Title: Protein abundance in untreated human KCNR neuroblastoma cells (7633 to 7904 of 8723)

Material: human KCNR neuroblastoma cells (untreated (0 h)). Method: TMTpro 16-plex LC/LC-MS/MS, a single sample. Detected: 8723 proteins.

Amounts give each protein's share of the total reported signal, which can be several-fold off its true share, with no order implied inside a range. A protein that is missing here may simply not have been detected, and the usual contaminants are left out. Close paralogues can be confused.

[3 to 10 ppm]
* A0A2R8Y471, Ral guanine nucleotide dissociation stimulator
* A0A384NQ31, Epididymis secretory sperm binding protein
* A0A3B3IRV1, Histone deacetylase
* AASS, Alpha-aminoadipic semialdehyde synthase, mitochondrial [Q9UDR5]
* ABTB2, Ankyrin repeat and BTB/POZ domain-containing protein 2 [Q8N961]
* ACAD8, Isobutyryl-CoA dehydrogenase, mitochondrial [Q9UKU7]
* ACE, Angiotensin-converting enzyme [P12821]
* ACOX3, Peroxisomal acyl-coenzyme A oxidase 3 [O15254]
* ADAP1, Arf-GAP with dual PH domain-containing protein 1 [O75689]
* ADCY9, Adenylate cyclase type 9 [O60503]
* ADGRB3, Adhesion G protein-coupled receptor B3 [O60242]
* ALKBH8, tRNA (carboxymethyluridine(34)-5-O)-methyltransferase ALKBH8 [Q96BT7]
* AMPH, Amphiphysin [P49418]
* ANAPC4, Anaphase-promoting complex subunit 4 [Q9UJX5]
* ANXA1, Annexin A1 [P04083]
* AP2S1, AP-2 complex subunit sigma [P53680]
* AP4M1, AP-4 complex subunit mu-1 [O00189]
* AP5M1, AP-5 complex subunit mu-1 [Q9H0R1]
* ARC, Activity-regulated cytoskeleton-associated protein [Q7LC44]
* ARHGAP4, Rho GTPase-activating protein 4 [P98171]
* ARHGEF25, Rho guanine nucleotide exchange factor 25 [Q86VW2]
* ARL4D, ADP-ribosylation factor-like protein 4D [P49703]
* ARMC5, Armadillo repeat-containing protein 5 [Q96C12]
* ARNT2, Aryl hydrocarbon receptor nuclear translocator 2 [Q9HBZ2]
* ARSD, Arylsulfatase D [P51689]
* ARSK, Arylsulfatase K [Q6UWY0]
* ASB8, Ankyrin repeat and SOCS box protein 8 [Q9H765]
* ATP13A2, Polyamine-transporting ATPase 13A2 [Q9NQ11]
* ATP13A3, Cation-transporting ATPase [A0A2R8YDN7]
* ATP8, ATP synthase protein 8 [A0A343YS81]
* AZI2, 5-azacytidine-induced protein 2 [Q9H6S1]
* B3KY99, cDNA FLJ16244 fis, clone HCHON2000508, highly similar to TBC1 domain family member 2
* B4DXZ7, cDNA FLJ59000, highly similar to Homo sapiens SCY1-like 1 (SCYL1), mRNA
* BCL7C, B-cell CLL/lymphoma 7 protein family member C [Q8WUZ0]
* BDH1, D-beta-hydroxybutyrate dehydrogenase, mitochondrial [Q02338]
* BGN, Biglycan [P21810]
* BLVRB, Flavin reductase (NADPH) [P30043]
* BTBD2, BTB/POZ domain-containing protein 2 [Q9BX70]
* BTN3A3, Butyrophilin subfamily 3 member A3 [O00478]
* C16orf72_9186075_140aa
* CADM3, Cell adhesion molecule 3 [Q8N126]
* CASZ1, Zinc finger protein castor homolog 1 [Q86V15]
* CC2D2A, Coiled-coil and C2 domain-containing protein 2A [Q9P2K1]
* CCDC102A, Coiled-coil domain-containing protein 102A [Q96A19]
* CCSER2, Serine-rich coiled-coil domain-containing protein 2 [Q9H7U1]
* CDK4, Cyclin-dependent kinase 4 [P11802]
* CDT1, DNA replication factor Cdt1 [Q9H211]
* CHPT1, Cholinephosphotransferase 1 [Q8WUD6]
* CIAO1, Probable cytosolic iron-sulfur protein assembly protein CIAO1 [O76071]
* CIR1, Corepressor interacting with RBPJ 1 [Q86X95]
* CLK1, Dual specificity protein kinase CLK1 [P49759]
* CLSTN1, Calsyntenin-1 [O94985]
* CLVS1, Clavesin-1 [Q8IUQ0]
* COL1A1, Collagen alpha-1(I) chain [P02452]
* COX15, Heme A synthase COX15 [Q7KZN9]
* CTDSP1, Carboxy-terminal domain RNA polymerase II polypeptide A small phosphatase 1 [Q9GZU7]
* CTU2, Cytoplasmic tRNA 2-thiolation protein 2 [Q2VPK5]
* DAB1, Disabled homolog 1 [O75553]
* DAGLB, Diacylglycerol lipase-beta [Q8NCG7]
* DCAF11, DDB1- and CUL4-associated factor 11 [Q8TEB1]
* DENND4B, DENN domain-containing protein 4B [O75064]
* DEPDC5, GATOR complex protein DEPDC5 [A0A2R8Y6H3]
* DET1, DET1 homolog [Q7L5Y6]
* DGKD, Diacylglycerol kinase delta [Q16760]
* DGUOK, Deoxyguanosine kinase, mitochondrial [Q16854]
* DNAH10, Dynein heavy chain 10, axonemal [A0A669KB38]
* DNAJB14, DnaJ homolog subfamily B member 14 [Q8TBM8]
* DNAL1, Dynein axonemal light chain 1 [Q4LDG9]
* EBAG9, Receptor-binding cancer antigen expressed on SiSo cells [O00559]
* EIF4EBP2, Eukaryotic translation initiation factor 4E-binding protein 2 [Q13542]
* EMC6_3572398_124aa
* EMILIN3, EMILIN-3 [Q9NT22]
* ENTPD4, Ectonucleoside triphosphate diphosphohydrolase 4 [Q9Y227]
* EPHA7, Ephrin type-A receptor 7 [Q15375]
* ERO1B, ERO1-like protein beta [Q86YB8]
* EYA1, Protein phosphatase EYA1 [Q99502]
* EZH1, Histone-lysine N-methyltransferase EZH1 [Q92800]
* FAM120C, Constitutive coactivator of PPAR-gamma-like protein 2 [Q9NX05]
* FAM131B, Protein FAM131B [Q86XD5]
* FAM185A, Protein FAM185A [Q8N0U4]
* FAM200C, Protein FAM200C [Q8IZ13]
* FAM8A1, Protein FAM8A1 [Q9UBU6]
* FANCC, Fanconi anemia group C protein [Q00597]
* FBN1, Fibrillin-1 [P35555]
* FGD5, FYVE, RhoGEF and PH domain-containing protein 5 [Q6ZNL6]
* FHIP1B, FHF complex subunit HOOK-interacting protein 1B [Q8N612]
* FIG4, Polyphosphoinositide phosphatase [Q92562]
* FLRT3, Leucine-rich repeat transmembrane protein FLRT3 [Q9NZU0]
* FNIP2, Folliculin-interacting protein 2 [Q9P278]
* FOXO6, Forkhead box protein O6 [A8MYZ6]
* FRY, Protein furry homolog [Q5TBA9]
* FZD2, Frizzled-2 [Q86UZ8]
* GABRA3, Gamma-aminobutyric acid receptor subunit alpha-3 [P34903]
* GALC, Galactocerebrosidase [P54803]
* GAREM2, GRB2-associated and regulator of MAPK protein 2 [Q75VX8]
* GATA4, Transcription factor GATA-4 [P43694]
* GDF15, Growth/differentiation factor 15 [Q99988]
* GNPNAT1, Glucosamine 6-phosphate N-acetyltransferase [Q96EK6]
* GPR89A, Golgi pH regulator A [B7ZAQ6]
* GRIA2, Glutamate receptor 2 [P42262]
* GULP1, PTB domain-containing engulfment adapter protein 1 [Q9UBP9]
* H7C417, Mitochondrial 18 kDa protein
* HDDC2, 5'-deoxynucleotidase HDDC2 [Q7Z4H3]
* HEXD, Hexosaminidase D [Q8WVB3]
* HLA-C, HLA class I histocompatibility antigen, C alpha chain [P10321]
* HMGCLL1, 3-hydroxy-3-methylglutaryl-CoA lyase, cytoplasmic [Q8TB92]
* HYCC2, Hyccin 2 [Q8IXS8]
* ID1, DNA-binding protein inhibitor ID-1 [P41134]
* ING5, Inhibitor of growth protein 5 [Q8WYH8]
* INO80, Chromatin-remodeling ATPase INO80 [Q9ULG1]
* INO80D, INO80 complex subunit D [Q53TQ3]
* INPP5A, Inositol polyphosphate-5-phosphatase A [Q14642]
* INPP5E, Phosphatidylinositol polyphosphate 5-phosphatase type IV [Q9NRR6]
* IQSEC2, IQ motif and SEC7 domain-containing protein 2 [Q5JU85]
* IRF6, Interferon regulatory factor 6 [O14896]
* K7ENM7, Zinc finger protein 284
* KATNIP, Katanin-interacting protein [O60303]
* KBTBD4, Kelch repeat and BTB domain-containing protein 4 [Q9NVX7]
* KBTBD8, Kelch repeat and BTB domain-containing protein 8 [Q8NFY9]
* KCTD2, BTB/POZ domain-containing protein KCTD2 [Q14681]
* KLF12, Krueppel-like factor 12 [Q9Y4X4]
* KLF16, Krueppel-like factor 16 [Q9BXK1]
* KLHL11, Kelch-like protein 11 [Q9NVR0]
* L3MBTL2, Lethal(3)malignant brain tumor-like protein 2 [Q969R5]
* LCP1, Plastin-2 [P13796]
* LGMN, Legumain [Q99538]
* LRFN2, Leucine-rich repeat and fibronectin type-III domain-containing protein 2 [Q9ULH4]
* LRIF1, Ligand-dependent nuclear receptor-interacting factor 1 [Q5T3J3]
* LRP5, Low-density lipoprotein receptor-related protein 5 [O75197]
* LSM1, U6 snRNA-associated Sm-like protein LSm1 [O15116]
* MALT1, Mucosa-associated lymphoid tissue lymphoma translocation protein 1 [Q9UDY8]
* MAN2C1, Alpha-mannosidase 2C1 [Q9NTJ4]
* MAPDA, N6-Methyl-AMP deaminase [Q6DHV7]
* MED31, Mediator of RNA polymerase II transcription subunit 31 [Q9Y3C7]
* MEGF6, Multiple epidermal growth factor-like domains protein 6 [H7C557]
* METTL14, N(6)-adenosine-methyltransferase non-catalytic subunit METTL14 [Q9HCE5]
* METTL8, tRNA N(3)-cytidine methyltransferase METTL8, mitochondrial [Q9H825]
* MLL-TET1, Methylcytosine dioxygenase TET [B3W6H5]
* MMS22L, Protein MMS22-like [Q6ZRQ5]
* MOCS2, Molybdopterin synthase catalytic subunit [O96007]
* MPND, MPN domain-containing protein [Q8N594]
* MRM1, rRNA methyltransferase 1, mitochondrial [Q6IN84]
* MROH1, Maestro heat-like repeat-containing protein family member 1 [Q8NDA8]
* MRPS21, Small ribosomal subunit protein bS21m [P82921]
* MTFR1, Mitochondrial fission regulator 1 [Q15390]
* MTFR1L, Mitochondrial fission regulator 1-like [Q9H019]
* MTHFR, Methylenetetrahydrofolate reductase (NADPH) [P42898]
* MUS81, Structure-specific endonuclease subunit MUS81 [Q96NY9]
* MYH4, Myosin-4 [Q9Y623]
* MYT1L, Myelin transcription factor 1-like protein [Q9UL68]
* N4BP2L1, NEDD4-binding protein 2-like 1 [Q5TBK1]
* ND1, NADH-ubiquinone oxidoreductase chain 1 [A0A343FX68]
* NHEJ1, Non-homologous end-joining factor 1 [Q9H9Q4]
* NLGN1, Neuroligin-1 [Q8N2Q7]
* NRP1, Neuropilin-1 [O14786]
* NUDT14, Uridine diphosphate glucose pyrophosphatase NUDT14 [O95848]
* NYAP1, Neuronal tyrosine-phosphorylated phosphoinositide-3-kinase adapter 1 [Q6ZVC0]
* PAFAH2, Platelet-activating factor acetylhydrolase 2, cytoplasmic [Q99487]
* PARD6B, Partitioning defective 6 homolog beta [Q9BYG5]
* PARP16, Protein mono-ADP-ribosyltransferase PARP16 [Q8N5Y8]
* PATJ, InaD-like protein [Q8NI35]
* PCDHA1, Protocadherin alpha-1 [Q9Y5I3]
* PCDHB12, Protocadherin beta-12 [Q9Y5F1]
* PCDHB16, Protocadherin beta-16 [Q9NRJ7]
* PCDHB2, Protocadherin beta-2 [Q9Y5E7]
* PCGF1, Polycomb group RING finger protein 1 [Q9BSM1]
* PCTP, Phosphatidylcholine transfer protein [Q9UKL6]
* PDLIM2, PDZ and LIM domain protein 2 [Q96JY6]
* PFKFB4, 6-phosphofructo-2-kinase/fructose-2,6-bisphosphatase 4 [Q16877]
* PHKG2, Phosphorylase b kinase gamma catalytic chain, liver/testis isoform [P15735]
* PIGA, Phosphatidylinositol N-acetylglucosaminyltransferase subunit A [P37287]
* PIGQ, Phosphatidylinositol N-acetylglucosaminyltransferase subunit Q [Q9BRB3]
* PIK3AP1, Phosphoinositide 3-kinase adapter protein 1 [Q6ZUJ8]
* PLA2G15, Lysosomal phospholipase A and acyltransferase [Q8NCC3]
* POLI, DNA polymerase iota [Q9UNA4]
* POM121B, Putative nuclear envelope pore membrane protein POM 121B [A6NF01]
* PON2, Serum paraoxonase/arylesterase 2 [Q15165]
* PRDM11, PR domain-containing protein 11 [A0A087WWZ6]
* PRELID3B, PRELI domain containing protein 3B [Q9Y3B1]
* PRKAB2, 5'-AMP-activated protein kinase subunit beta-2 [O43741]
* PTPN4, Tyrosine-protein phosphatase non-receptor type 4 [P29074]
* Q5JB41, Chromatin remodeling factor CHROM2
* Q9HAA9, cDNA FLJ11867 fis, clone HEMBA1006976, weakly similar to H.sapiens Gal-beta(1-3/1-4)GlcNAc alpha-2.3-sialyltransferase
* RAD51AP1, RAD51-associated protein 1 [Q96B01]
* RAD54L, DNA repair and recombination protein RAD54-like [Q92698]
* RANBP17, Ran-binding protein 17 [Q9H2T7]
* RAPGEF1, Rap guanine nucleotide exchange factor 1 [Q13905]
* RHPN2, Rhophilin-2 [Q8IUC4]
* RIC1, Guanine nucleotide exchange factor subunit RIC1 [Q4ADV7]
* RNF126, E3 ubiquitin-protein ligase RNF126 [Q9BV68]
* RNF34, E3 ubiquitin-protein ligase RNF34 [Q969K3]
* RPGRIP1L, Protein fantom [Q68CZ1]
* RTEL1, Regulator of telomere elongation helicase 1 [Q9NZ71]
* RTL5, Retrotransposon Gag-like protein 5 [Q5HYW3]
* RTL6, Retrotransposon Gag-like protein 6 [Q6ICC9]
* RUNDC1, RUN domain-containing protein 1 [Q96C34]
* RUSC2, AP-4 complex accessory subunit RUSC2 [Q8N2Y8]
* SCN4A, Sodium channel protein type 4 subunit alpha [P35499]
* SCN9A, Sodium channel protein type 9 subunit alpha [Q15858]
* SCRT2, Transcriptional repressor scratch 2 [Q9NQ03]
* SDHD, Succinate dehydrogenase [ubiquinone] cytochrome b small subunit, mitochondrial [O14521]
* SEC14L2, SEC14-like protein 2 [O76054]
* SELENON, Selenoprotein N [Q9NZV5]
* SELENOO, Protein adenylyltransferase SelO, mitochondrial [Q9BVL4]
* SELENOT, Thioredoxin reductase-like selenoprotein T [P62341]
* SERPINI1, Neuroserpin [Q99574]
* SETD6, N-lysine methyltransferase SETD6 [Q8TBK2]
* SFXN2, Sideroflexin-2 [Q96NB2]
* SGO1, Shugoshin 1 [Q5FBB7]
* SH2D4A, SH2 domain-containing protein 4A [Q9H788]
* SHB, SH2 domain-containing adapter protein B [Q15464]
* SHQ1, Protein SHQ1 homolog [Q6PI26]
* SKP2, S-phase kinase-associated protein 2 [Q13309]
* SLC25A36, Solute carrier family 25 member 36 [Q96CQ1]
* SLC8A3, Sodium/calcium exchanger 3 [P57103]
* SMAD2, Mothers against decapentaplegic homolog 2 [Q15796]
* SNAP23, Synaptosomal-associated protein 23 [O00161]
* SNX14, Sorting nexin-14 [Q9Y5W7]
* SNX33, Sorting nexin-33 [Q8WV41]
* SOAT1, Sterol O-acyltransferase 1 [P35610]
* SOWAHC, Ankyrin repeat domain-containing protein SOWAHC [Q53LP3]
* SPICE1, Spindle and centriole-associated protein 1 [Q8N0Z3]
* SPIRE2, Protein spire homolog 2 [Q8WWL2]
* SQRDL_45879631_132aa
* STK35, Serine/threonine-protein kinase 35 [Q8TDR2]
* STN1, CST complex subunit STN1 [Q9H668]
* STRA6, Receptor for retinol uptake STRA6 [Q9BX79]
* SZT2, KICSTOR complex protein SZT2 [Q5T011]
* TAF8, Transcription initiation factor TFIID subunit 8 [Q7Z7C8]
* TBC1D30, TBC1 domain family member 30 [Q9Y2I9]
* TCEAL1, Transcription elongation factor A protein-like 1 [Q15170]
* TCEAL7, Transcription elongation factor A protein-like 7 [Q9BRU2]
* TCHP, Trichoplein keratin filament-binding protein [Q9BT92]
* TEX30, Testis-expressed protein 30 [Q5JUR7]
* TFDP2, Transcription factor Dp-2 [Q14188]
* TM7SF2, Delta(14)-sterol reductase TM7SF2 [O76062]
* TM9SF1, Transmembrane 9 superfamily member 1 [O15321]
* TNFAIP1, BTB/POZ domain-containing adapter for CUL3-mediated RhoA degradation protein 2 [Q13829]
* TPGS1, Tubulin polyglutamylase complex subunit 1 [Q6ZTW0]
* TPMT, Thiopurine S-methyltransferase [P51580]
* TPO, Thyroid peroxidase [P07202]
* TRIB2, Tribbles homolog 2 [Q92519]
* TRIM35, E3 ubiquitin-protein ligase TRIM35 [Q9UPQ4]
* TRMU, Mitochondrial tRNA-specific 2-thiouridylase 1 [O75648]
* TRPC4AP, Short transient receptor potential channel 4-associated protein [Q8TEL6]
* TTBK2, Tau-tubulin kinase 2 [Q6IQ55]
* TTC9B, Tetratricopeptide repeat protein 9B [Q8N6N2]
* UCK1, Uridine-cytidine kinase 1 [Q9HA47]
* UNKL, Putative E3 ubiquitin-protein ligase UNKL [Q9H9P5]
* VLDLR, Very low-density lipoprotein receptor [P98155]
* WRAP53, Telomerase Cajal body protein 1 [Q9BUR4]
* ZBTB14, Zinc finger and BTB domain-containing protein 14 [O43829]
* ZBTB24, Zinc finger and BTB domain-containing protein 24 [O43167]
* ZBTB45, Zinc finger and BTB domain-containing protein 45 [Q96K62]
* ZCCHC9, Zinc finger CCHC domain-containing protein 9 [Q8N567]
* ZEB2, Zinc finger E-box-binding homeobox 2 [O60315]
* ZNF17, Zinc finger protein 17 [P17021]
* ZNF227, Zinc finger protein 227 [Q86WZ6]
* ZNF316, Zinc finger protein 316 [A6NFI3]
* ZNF33A, Zinc finger protein 33A [Q06730]
* ZNF33B, Zinc finger protein 33B [Q06732]
* ZNF354C, Zinc finger protein 354C [Q86Y25]
* ZNF432, Zinc finger protein 432 [O94892]
* ZNF506, Zinc finger protein 506 [Q5JVG8]
* ZNF574, Zinc finger protein 574 [Q6ZN55]
* ZNF611, Zinc finger protein 611 [Q8N823]
* ZNF639, Zinc finger protein 639 [Q9UID6]
* ZNF749, Zinc finger protein 749 [O43361]
* ZNF808, Zinc finger protein 808 [Q8N4W9]
* ZNF835, Zinc finger protein 835 [Q9Y2P0]
* ZNF850, Zinc finger protein 850 [A8MQ14]
* ZUP1, Zinc finger-containing ubiquitin peptidase 1 [Q96AP4]